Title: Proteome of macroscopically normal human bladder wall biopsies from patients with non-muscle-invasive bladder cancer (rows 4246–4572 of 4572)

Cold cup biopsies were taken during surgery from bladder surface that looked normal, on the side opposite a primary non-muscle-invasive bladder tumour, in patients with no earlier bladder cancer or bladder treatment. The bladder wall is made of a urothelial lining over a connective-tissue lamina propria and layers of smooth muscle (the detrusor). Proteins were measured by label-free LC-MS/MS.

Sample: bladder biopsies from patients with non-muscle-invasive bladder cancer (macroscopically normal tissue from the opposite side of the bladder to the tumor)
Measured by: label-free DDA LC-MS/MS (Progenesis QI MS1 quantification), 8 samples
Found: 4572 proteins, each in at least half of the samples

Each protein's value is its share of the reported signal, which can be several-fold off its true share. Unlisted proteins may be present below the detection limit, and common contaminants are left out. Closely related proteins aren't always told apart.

TEX10 – Testis-expressed protein 10; 0.5 ppm
SULT1E1 – Sulfotransferase 1E1; 0.49 ppm
NHSL3 – NHS-like protein 3; 0.49 ppm
ENGASE – Cytosolic endo-beta-N-acetylglucosaminidase; 0.49 ppm
CCDC9 – Coiled-coil domain-containing protein 9; 0.49 ppm
DHCR24 – Delta(24)-sterol reductase; 0.49 ppm
LYRM7 – Complex III assembly factor LYRM7; 0.49 ppm
WDR36 – WD repeat-containing protein 36; 0.48 ppm
FPR1 – fMet-Leu-Phe receptor; 0.48 ppm
GOLM1 – Golgi membrane protein 1; 0.48 ppm
SLC35B2 – Adenosine 3'-phospho 5'-phosphosulfate transporter 1; 0.48 ppm
EMG1 – Ribosomal RNA small subunit methyltransferase NEP1; 0.48 ppm
PGAP1 – GPI inositol-deacylase; 0.48 ppm
FAM83H – Protein FAM83H; 0.48 ppm
GPA33 – Cell surface A33 antigen; 0.47 ppm
CA8 – Carbonic anhydrase-related protein; 0.47 ppm
INTS14 – Integrator complex subunit 14; 0.47 ppm
VPS41 – Vacuolar protein sorting-associated protein 41 homolog; 0.47 ppm
CDKN2A – Cyclin-dependent kinase inhibitor 2A; 0.47 ppm
PM20D1 – N-fatty-acyl-amino acid synthase/hydrolase PM20D1; 0.47 ppm
WDR81 – WD repeat-containing protein 81; 0.46 ppm
DHX16 – Pre-mRNA-splicing factor ATP-dependent RNA helicase DHX16; 0.46 ppm
PADI1 – Protein-arginine deiminase type-1; 0.46 ppm
PRCC – Proline-rich protein PRCC; 0.46 ppm
RBM15 – RNA-binding protein 15; 0.46 ppm
AADAC – Arylacetamide deacetylase; 0.46 ppm
ZC3H14 – Zinc finger CCCH domain-containing protein 14; 0.46 ppm
NBN – Nibrin; 0.46 ppm
GTF3C2 – General transcription factor 3C polypeptide 2; 0.46 ppm
PSME3IP1 – PSME3-interacting protein; 0.46 ppm
AKAP1 – A-kinase anchor protein 1, mitochondrial; 0.46 ppm
SEPHS2 – Selenide, water dikinase 2; 0.46 ppm
GK3 – Glycerol kinase 3; 0.46 ppm
TBC1D2B – TBC1 domain family member 2B; 0.45 ppm
ZDHHC13 – Palmitoyltransferase ZDHHC13; 0.45 ppm
RBM26 – RNA-binding protein 26; 0.44 ppm
STX17 – Syntaxin-17; 0.44 ppm
COG4 – Conserved oligomeric Golgi complex subunit 4; 0.44 ppm
ICA1 – Islet cell autoantigen 1; 0.44 ppm
CLSTN1/UBE3B – Calsyntenin-1; 0.44 ppm
PYCR2 – Pyrroline-5-carboxylate reductase 2; 0.43 ppm
BRD2 – Bromodomain-containing protein 2; 0.43 ppm
SERPINB13 – Serpin B13; 0.43 ppm
SLC30A1 – Proton-coupled zinc antiporter SLC30A1; 0.43 ppm
INSR – Insulin receptor; 0.43 ppm
PRRC2A – Protein PRRC2A; 0.43 ppm
UBAP2 – Ubiquitin-associated protein 2; 0.43 ppm
KIF2A – Kinesin-like protein KIF2A; 0.42 ppm
SLC39A11 – Zinc transporter ZIP11; 0.42 ppm
ARK2N – Protein ARK2N; 0.42 ppm
APLP2 – Amyloid beta precursor like protein 2; 0.42 ppm
PLIN2 – Perilipin-2; 0.42 ppm
PROM2 – Prominin-2; 0.42 ppm
P3H3 – Prolyl 3-hydroxylase 3; 0.42 ppm
AP1G2 – AP-1 complex subunit gamma-like 2; 0.42 ppm
RPP30 – Ribonuclease P protein subunit p30; 0.42 ppm
DENND10 – DENN domain-containing protein 10; 0.4 ppm
REPS1 – RalBP1-associated Eps domain-containing protein 1; 0.4 ppm
COIL – Coilin; 0.4 ppm
ASPSCR1 – Tether containing UBX domain for GLUT4; 0.4 ppm
PPFIA1 – Liprin-alpha-1; 0.4 ppm
ATP6AP1 – V-type proton ATPase subunit S1; 0.4 ppm
MRPS18A – Large ribosomal subunit protein mL66; 0.4 ppm
FBN2 – Fibrillin-2; 0.39 ppm
PCM1 – Pericentriolar material 1 protein; 0.39 ppm
MRPS2 – Small ribosomal subunit protein uS2m; 0.39 ppm
MAP7 – Ensconsin; 0.39 ppm
CSTF1 – Cleavage stimulation factor subunit 1; 0.39 ppm
HEATR3 – HEAT repeat-containing protein 3; 0.39 ppm
DGAT1 – Diacylglycerol O-acyltransferase 1; 0.39 ppm
ASCC1 – Activating signal cointegrator 1 complex subunit 1; 0.38 ppm
HAPLN3 – Hyaluronan and proteoglycan link protein 3; 0.38 ppm
DOCK8 – Dedicator of cytokinesis protein 8; 0.38 ppm
DOHH – Deoxyhypusine hydroxylase; 0.38 ppm
DUSP23 – Dual specificity protein phosphatase 23; 0.38 ppm
IGFBP2 – Insulin-like growth factor-binding protein 2; 0.38 ppm
PTCD3 – Small ribosomal subunit protein mS39; 0.37 ppm
DPY19L1 – Protein C-mannosyl-transferase DPY19L1; 0.37 ppm
MTFP1 – Mitochondrial fission process protein 1; 0.37 ppm
ENDOG – Endonuclease G, mitochondrial; 0.37 ppm
C17orf75 – Protein Njmu-R1; 0.37 ppm
CD48 – CD48 antigen; 0.37 ppm
KLC2 – Kinesin light chain 2; 0.37 ppm
KLHDC7B – Kelch domain-containing protein 7B; 0.36 ppm
BYSL – Bystin; 0.36 ppm
SHC1 – SHC-transforming protein 1; 0.36 ppm
TRPM4 – Transient receptor potential cation channel subfamily M member 4; 0.36 ppm
AVL9 – Late secretory pathway protein AVL9 homolog; 0.36 ppm
TUBB1 – Tubulin beta-1 chain; 0.36 ppm
SULT2B1 – Sulfotransferase 2B1; 0.36 ppm
RAPH1 – Ras-associated and pleckstrin homology domains-containing protein 1; 0.36 ppm
TOR1B – Torsin-1B; 0.35 ppm
TSR1 – Pre-rRNA-processing protein TSR1 homolog; 0.35 ppm
UBAC2 – Ubiquitin-associated domain-containing protein 2; 0.35 ppm
KLHDC7A – Kelch domain-containing protein 7A; 0.35 ppm
ERBB2 – Receptor tyrosine-protein kinase erbB-2; 0.35 ppm
ARID1A – AT-rich interactive domain-containing protein 1A; 0.35 ppm
DDX54 – ATP-dependent RNA helicase DDX54; 0.35 ppm
PICK1 – PRKCA-binding protein; 0.35 ppm
PRPF38B – Pre-mRNA-splicing factor 38B; 0.35 ppm
SLC25A40 – Mitochondrial glutathione transporter SLC25A40; 0.35 ppm
TOP2A – DNA topoisomerase 2-alpha; 0.34 ppm
DLG3 – Disks large homolog 3; 0.34 ppm
PSEN1 – Presenilin-1; 0.34 ppm
SDC4 – Syndecan-4; 0.34 ppm
RRM2 – Ribonucleoside-diphosphate reductase subunit M2; 0.34 ppm
DHRS13 – Dehydrogenase/reductase SDR family member 13; 0.34 ppm
LETMD1 – LETM1 domain-containing protein 1; 0.34 ppm
VPS39 – Vam6/Vps39-like protein; 0.34 ppm
CHRAC1 – Chromatin accessibility complex protein 1; 0.34 ppm
GPX8 – Probable glutathione peroxidase 8; 0.34 ppm
NSA2 – Ribosome biogenesis protein NSA2 homolog; 0.34 ppm
PALM3 – Paralemmin-3; 0.33 ppm
NEU1 – Sialidase-1; 0.33 ppm
ANKMY2 – Ankyrin repeat and MYND domain-containing protein 2; 0.33 ppm
NMRAL1 – NmrA-like family domain-containing protein 1; 0.33 ppm
C2CD2 – C2 domain-containing protein 2; 0.33 ppm
MSLN – Mesothelin; 0.32 ppm
AHCTF1 – Protein ELYS; 0.32 ppm
THOC5 – THO complex subunit 5; 0.31 ppm
GRK6 – G protein-coupled receptor kinase 6; 0.31 ppm
USP11 – Ubiquitin carboxyl-terminal hydrolase 11; 0.31 ppm
P3H4 – Endoplasmic reticulum protein SC65; 0.31 ppm
COG1 – Conserved oligomeric Golgi complex subunit 1; 0.31 ppm
ATP11C – Phospholipid-transporting ATPase IG; 0.3 ppm
CDC16 – Cell division cycle protein 16 homolog; 0.3 ppm
RFC4 – Replication factor C subunit 4; 0.3 ppm
ITSN2 – Intersectin-2; 0.3 ppm
DNAJC2 – DnaJ homolog subfamily C member 2; 0.3 ppm
PSTPIP2 – Proline-serine-threonine phosphatase-interacting protein 2; 0.29 ppm
WDR43 – WD repeat-containing protein 43; 0.29 ppm
GALNT3 – Polypeptide N-acetylgalactosaminyltransferase 3; 0.29 ppm
ST3GAL1 – CMP-N-acetylneuraminate-beta-galactosamide-alpha-2,3-sialyltransferase 1; 0.29 ppm
ADAM9 – Disintegrin and metalloproteinase domain-containing protein 9; 0.29 ppm
ELF1 – ETS-related transcription factor Elf-1; 0.28 ppm
EIF4G3 – Eukaryotic translation initiation factor 4 gamma 3; 0.28 ppm
MSH6 – DNA mismatch repair protein Msh6; 0.28 ppm
PTK6 – Protein-tyrosine kinase 6; 0.28 ppm
GOLIM4 – Golgi integral membrane protein 4; 0.28 ppm
DHX38 – Pre-mRNA-splicing factor ATP-dependent RNA helicase PRP16; 0.28 ppm
HOXA13 – Homeobox protein Hox-A13; 0.28 ppm
XRN1 – 5'-3' exoribonuclease 1; 0.28 ppm
ALG3 – Dol-P-Man:Man(5)GlcNAc(2)-PP-Dol alpha-1,3-mannosyltransferase; 0.28 ppm
NIFK – MKI67 FHA domain-interacting nucleolar phosphoprotein; 0.27 ppm
CCDC51 – Mitochondrial potassium channel; 0.27 ppm
KIAA2013 – Uncharacterized protein KIAA2013; 0.27 ppm
DENND4C – DENN domain-containing protein 4C; 0.27 ppm
IPO11 – Importin-11; 0.27 ppm
WDR13 – WD repeat-containing protein 13; 0.27 ppm
PARP10 – Protein mono-ADP-ribosyltransferase PARP10; 0.27 ppm
QPCT – Glutaminyl-peptide cyclotransferase; 0.26 ppm
METTL13 – eEF1A lysine and N-terminal methyltransferase; 0.26 ppm
ALPL – Alkaline phosphatase, tissue-nonspecific isozyme; 0.26 ppm
ALDH3B1 – Aldehyde dehydrogenase family 3 member B1; 0.26 ppm
EXOSC4 – Exosome complex component RRP41; 0.26 ppm
NXF1 – Nuclear RNA export factor 1; 0.26 ppm
NOL10 – Nucleolar protein 10; 0.26 ppm
CLIC3 – Chloride intracellular channel protein 3; 0.26 ppm
FABP6 – Gastrotropin; 0.26 ppm
ALG9 – Alpha-1,2-mannosyltransferase ALG9; 0.26 ppm
RSRC2 – Arginine/serine-rich coiled-coil protein 2; 0.25 ppm
CDK9 – Cyclin-dependent kinase 9; 0.25 ppm
RANBP9 – Ran-binding protein 9; 0.25 ppm
VPS37C – Vacuolar protein sorting-associated protein 37C; 0.25 ppm
SERINC1 – Serine incorporator 1; 0.25 ppm
TRAPPC8 – Trafficking protein particle complex subunit 8; 0.25 ppm
TFIP11 – Tuftelin-interacting protein 11; 0.25 ppm
RTL8C – Retrotransposon Gag-like protein 8C; 0.24 ppm
CYP1A1 – Cytochrome P450 1A1; 0.24 ppm
F3 – Tissue factor; 0.24 ppm
MMP1 – Interstitial collagenase; 0.23 ppm
STS – Steryl-sulfatase; 0.23 ppm
PBRM1 – Protein polybromo-1; 0.23 ppm
INTS5 – Integrator complex subunit 5; 0.23 ppm
MRPL9 – Large ribosomal subunit protein bL9m; 0.23 ppm
FRYL – Protein furry homolog-like; 0.23 ppm
STK11IP – Serine/threonine-protein kinase 11-interacting protein; 0.23 ppm
NAA25 – N-alpha-acetyltransferase 25, NatB auxiliary subunit; 0.23 ppm
STX3 – Syntaxin-3; 0.22 ppm
CLPX – ATP-dependent clpX-like chaperone, mitochondrial; 0.22 ppm
NR2F6 – Nuclear receptor subfamily 2 group F member 6; 0.22 ppm
GCC2 – GRIP and coiled-coil domain-containing protein 2; 0.22 ppm
ZMIZ1 – Zinc finger MIZ domain-containing protein 1; 0.22 ppm
KDM2A – Lysine-specific demethylase 2A; 0.21 ppm
TP63 – Tumor protein 63; 0.21 ppm
CALCOCO2 – Calcium-binding and coiled-coil domain-containing protein 2; 0.21 ppm
MTIF2 – Translation initiation factor IF-2, mitochondrial; 0.21 ppm
TC2N – Tandem C2 domains nuclear protein; 0.21 ppm
SUPT6H – Transcription elongation factor SPT6; 0.21 ppm
MIPEP – Mitochondrial intermediate peptidase; 0.2 ppm
CANT1 – Soluble calcium-activated nucleotidase 1; 0.2 ppm
GOLGA5 – Golgin subfamily A member 5; 0.2 ppm
ZMYND8 – MYND-type zinc finger-containing chromatin reader ZMYND8; 0.2 ppm
CYP4F11 – Cytochrome P450 4F11; 0.2 ppm
ST3GAL4 – CMP-N-acetylneuraminate-beta-galactosamide-alpha-2,3-sialyltransferase 4; 0.2 ppm
INTS1 – Integrator complex subunit 1; 0.2 ppm
FAP – Prolyl endopeptidase FAP; 0.2 ppm
LARP4B – La-related protein 4B; 0.2 ppm
SLC12A4 – Solute carrier family 12 member 4; 0.2 ppm
SERPINB10 – Serpin B10; 0.2 ppm
MON1B – Vacuolar fusion protein MON1 homolog B; 0.19 ppm
INPP4A – Inositol polyphosphate-4-phosphatase type I A; 0.19 ppm
SRPK2 – SRSF protein kinase 2; 0.19 ppm
NIPBL – Nipped-B-like protein; 0.19 ppm
UTP14A – U3 small nucleolar RNA-associated protein 14 homolog A; 0.19 ppm
DNAJC1 – DnaJ homolog subfamily C member 1; 0.18 ppm
GRHL2 – Grainyhead-like protein 2 homolog; 0.18 ppm
MRPL30 – Large ribosomal subunit protein uL30m; 0.18 ppm
STYXL2 – Serine/threonine/tyrosine-interacting-like protein 2; 0.18 ppm
CLMN – Calmin; 0.18 ppm
SULT1A2 – Sulfotransferase 1A2; 0.18 ppm
GALNT14 – Polypeptide N-acetylgalactosaminyltransferase 14; 0.17 ppm
LYPD3 – Ly6/PLAUR domain-containing protein 3; 0.17 ppm
RPP40 – Ribonuclease P protein subunit p40; 0.17 ppm
OASL – 2'-5'-oligoadenylate synthase-like protein; 0.17 ppm
TRIM26 – Tripartite motif-containing protein 26; 0.16 ppm
MSX2 – Homeobox protein MSX-2; 0.16 ppm
FPGT – Fucose-1-phosphate guanylyltransferase; 0.16 ppm
GSTA1 – Glutathione S-transferase A1; 0.15 ppm
ADGRF1 – Adhesion G-protein coupled receptor F1; 0.15 ppm
LAMB3 – Laminin subunit beta-3; 0.15 ppm
GALNT4 – Polypeptide N-acetylgalactosaminyltransferase 4; 0.15 ppm
OCLN – Occludin; 0.15 ppm
REG4 – Regenerating islet-derived protein 4; 0.15 ppm
COMTD1 – Catechol O-methyltransferase domain-containing protein 1; 0.15 ppm
CLCN3 – H(+)/Cl(-) exchange transporter 3; 0.15 ppm
ARG1 – Arginase-1; 0.15 ppm
ARHGAP12 – Rho GTPase-activating protein 12; 0.15 ppm
MYO5A – Unconventional myosin-Va; 0.14 ppm
LRWD1 – Leucine-rich repeat and WD repeat-containing protein 1; 0.14 ppm
PREPL – Prolyl endopeptidase-like; 0.14 ppm
UGT1A1 – UDP-glucuronosyltransferase 1A1; 0.14 ppm
CLEC12A – C-type lectin domain family 12 member A; 0.14 ppm
ACBD5 – Acyl-CoA-binding domain-containing protein 5; 0.14 ppm
FLRT3 – Leucine-rich repeat transmembrane protein FLRT3; 0.14 ppm
ZFYVE16 – Zinc finger FYVE domain-containing protein 16; 0.14 ppm
LEMD3 – Inner nuclear membrane protein Man1; 0.14 ppm
INTS11 – Integrator complex subunit 11; 0.14 ppm
GPKOW – G-patch domain and KOW motifs-containing protein; 0.13 ppm
CRELD2 – Protein disulfide isomerase CRELD2; 0.13 ppm
NAT1 – Arylamine N-acetyltransferase 1; 0.13 ppm
CHAMP1 – Chromosome alignment-maintaining phosphoprotein 1; 0.13 ppm
IFNGR1 – Interferon gamma receptor 1; 0.13 ppm
BAZ1B – Tyrosine-protein kinase BAZ1B; 0.12 ppm
CYP2J2 – Cytochrome P450 2J2; 0.12 ppm
RBM22 – Pre-mRNA-splicing factor RBM22; 0.12 ppm
KEAP1 – Kelch-like ECH-associated protein 1; 0.12 ppm
EDIL3 – EGF-like repeat and discoidin I-like domain-containing protein 3; 0.12 ppm
OCRL – Inositol polyphosphate 5-phosphatase OCRL; 0.11 ppm
MIA2 – Melanoma inhibitory activity protein 2; 0.11 ppm
RAB3B – Ras-related protein Rab-3B; 0.11 ppm
TDP2 – Tyrosyl-DNA phosphodiesterase 2; 0.11 ppm
CDC42EP1 – Cdc42 effector protein 1; 0.11 ppm
MME – Neprilysin; 0.11 ppm
SH3GL2 – Endophilin-A1; 0.11 ppm
POGZ – Pogo transposable element with ZNF domain; 0.11 ppm
DNAJB12 – DnaJ homolog subfamily B member 12; 0.1 ppm
FAM210B – Protein FAM210B, mitochondrial; 0.1 ppm
FGD5 – FYVE, RhoGEF and PH domain-containing protein 5; 0.1 ppm
SMC2 – Structural maintenance of chromosomes protein 2; 0.099 ppm
IGF2BP3 – Insulin-like growth factor 2 mRNA-binding protein 3; 0.098 ppm
TRIP11 – Thyroid receptor-interacting protein 11; 0.097 ppm
COQ5 – 2-methoxy-6-polyprenyl-1,4-benzoquinol methylase, mitochondrial; 0.096 ppm
DIDO1 – Death-inducer obliterator 1; 0.096 ppm
DOP1B – Protein DOP1B; 0.093 ppm
PPP4R3B – Serine/threonine-protein phosphatase 4 regulatory subunit 3B; 0.092 ppm
ABCC1 – Multidrug resistance-associated protein 1; 0.091 ppm
MUC5B – Mucin-5B; 0.09 ppm
CDC26 – Anaphase-promoting complex subunit CDC26; 0.09 ppm
GTF3C3 – General transcription factor 3C polypeptide 3; 0.09 ppm
SDCBP2 – Syntenin-2; 0.084 ppm
ADGRG3 – Adhesion G protein-coupled receptor G3; 0.082 ppm
VNN1 – Pantetheinase; 0.079 ppm
ADGRG6 – Adhesion G-protein coupled receptor G6; 0.075 ppm
FNDC3B – Fibronectin type III domain-containing protein 3B; 0.075 ppm
SCAP – Sterol regulatory element-binding protein cleavage-activating protein; 0.074 ppm
ADAMDEC1 – ADAM DEC1; 0.073 ppm
PTPN13 – Tyrosine-protein phosphatase non-receptor type 13; 0.073 ppm
SERPINA10 – Protein Z-dependent protease inhibitor; 0.073 ppm
RFC1 – Replication factor C subunit 1; 0.072 ppm
PHF6 – PHD finger protein 6; 0.071 ppm
KRTDAP – Keratinocyte differentiation-associated protein; 0.068 ppm
PTPN2 – Tyrosine-protein phosphatase non-receptor type 2; 0.068 ppm
SMC4 – Structural maintenance of chromosomes protein 4; 0.065 ppm
CNKSR1 – Connector enhancer of kinase suppressor of ras 1; 0.057 ppm
MORC3 – MORC family CW-type zinc finger protein 3; 0.056 ppm
GATA3 – Trans-acting T-cell-specific transcription factor GATA-3; 0.056 ppm
PHYH – Phytanoyl-CoA dioxygenase, peroxisomal; 0.054 ppm
NOSIP – Nitric oxide synthase-interacting protein; 0.054 ppm
C4orf33 – UPF0462 protein C4orf33; 0.053 ppm
HOMER3 – Homer protein homolog 3; 0.049 ppm
NOC2L – Nucleolar complex protein 2 homolog; 0.048 ppm
ARHGEF16 – Rho guanine nucleotide exchange factor 16; 0.046 ppm
UBR1 – E3 ubiquitin-protein ligase UBR1; 0.046 ppm
FARP2 – FERM, ARHGEF and pleckstrin domain-containing protein 2; 0.044 ppm
ZDHHC5 – Palmitoyltransferase ZDHHC5; 0.043 ppm
SCEL – Sciellin; 0.043 ppm
CNNM4 – Metal transporter CNNM4; 0.041 ppm
MKI67 – Proliferation marker protein Ki-67; 0.038 ppm
TRIM24 – Transcription intermediary factor 1-alpha; 0.037 ppm
SLC35E1 – Solute carrier family 35 member E1; 0.037 ppm
PRR9 – Proline-rich protein 9; 0.035 ppm
IFI44L – Interferon-induced protein 44-like; 0.034 ppm
RBM12B – RNA-binding protein 12B; 0.033 ppm
KALRN – Kalirin; 0.032 ppm
NSUN5 – 28S rRNA (cytosine-C(5))-methyltransferase; 0.032 ppm
FXN – Frataxin, mitochondrial; 0.031 ppm
THBD – Thrombomodulin; 0.031 ppm
ADGRG1 – Adhesion G-protein coupled receptor G1; 0.031 ppm
SQLE – Squalene monooxygenase; 0.03 ppm
NOTCH3 – Neurogenic locus notch homolog protein 3; 0.03 ppm
GLMN – Glomulin; 0.029 ppm
XPO4 – Exportin-4; 0.029 ppm
TMEM40 – Transmembrane protein 40; 0.028 ppm
TJP3 – Tight junction protein ZO-3; 0.028 ppm
RAB38 – Ras-related protein Rab-38; 0.027 ppm
OSBPL3 – Oxysterol-binding protein-related protein 3; 0.025 ppm
MAP4K3 – Mitogen-activated protein kinase kinase kinase kinase 3; 0.024 ppm
KIF23 – Kinesin-like protein KIF23; 0.022 ppm
CDCP1 – CUB domain-containing protein 1; 0.014 ppm
SLC67A1 – Solute carrier family 67 member A1; 0.014 ppm
B3GNT3 – N-acetyllactosaminide beta-1,3-N-acetylglucosaminyltransferase 3; 0.014 ppm
PLEKHA7 – Pleckstrin homology domain-containing family A member 7; 0.0095 ppm
CDC42BPG – Serine/threonine-protein kinase MRCK gamma; 0.0075 ppm
NEBL – Nebulette; 0.0047 ppm
SDR16C5 – Epidermal retinol dehydrogenase 2; 0.0041 ppm
GRB7 – Growth factor receptor-bound protein 7; 0.0022 ppm